DCTN3 Dynactin subunit 3, Felis catus [A0ABI7XGW3]

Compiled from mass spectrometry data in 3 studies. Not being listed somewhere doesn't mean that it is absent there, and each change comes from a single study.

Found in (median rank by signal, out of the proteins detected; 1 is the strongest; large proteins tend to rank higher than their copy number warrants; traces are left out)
* brain  rank 900 of 1300 (1 study)
* skeletal muscle  rank 1300 of 2100 (1 study)
* renal cortex  rank 1400 of 2600 (1 study)
* renal medulla  rank 1400 of 2400 (1 study)